Uncharacterized protein (M0XCF8), Hordeum vulgare

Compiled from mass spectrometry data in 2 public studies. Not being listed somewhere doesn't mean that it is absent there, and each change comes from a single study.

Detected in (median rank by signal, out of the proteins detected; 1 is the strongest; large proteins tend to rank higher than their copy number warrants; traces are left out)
root  #270 of 1900 (1 study)
shoot  #320 of 1800 (1 study)
root tip  #950 of 3900 (1 study)

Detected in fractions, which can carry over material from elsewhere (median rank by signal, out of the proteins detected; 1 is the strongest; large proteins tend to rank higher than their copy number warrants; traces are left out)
root tip, chromosome-depleted fraction  #170 of 4200 (1 study)
root tip, chromosomes  #230 of 3400 (1 study)